# Chlamydomonas reinhardtii CHLRE_12g508150v5 – Chromatin-remodelling complex ATPase ISWI2

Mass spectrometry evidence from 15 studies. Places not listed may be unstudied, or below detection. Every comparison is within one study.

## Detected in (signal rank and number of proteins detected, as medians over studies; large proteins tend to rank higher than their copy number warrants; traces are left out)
cultured cells	no. 1000 of 2800 (14 studies, middle half 660 to 1200)

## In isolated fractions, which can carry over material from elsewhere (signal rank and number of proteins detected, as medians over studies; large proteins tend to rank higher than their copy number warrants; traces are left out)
cultured cells, membranes	no. 370 of 1800 (1 study)

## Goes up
Chlamydomonas reinhardtii CC-4349 cells grown photoautotrophically | very low CO2 (24 h) vs high CO2, in wild type | 1.5× (n=6)